== NCU05220 – ATP synthase subunit F, Neurospora crassa [Q7S8I6] ==

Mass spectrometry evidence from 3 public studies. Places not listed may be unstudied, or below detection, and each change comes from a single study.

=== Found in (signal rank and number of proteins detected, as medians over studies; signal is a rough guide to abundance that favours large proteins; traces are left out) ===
cultured cells [#540 of 3200 (2 studies, 390 to 690)]
mycelium [#1900 of 3600 (1 study)]
conidia [#2100 of 3600 (1 study)]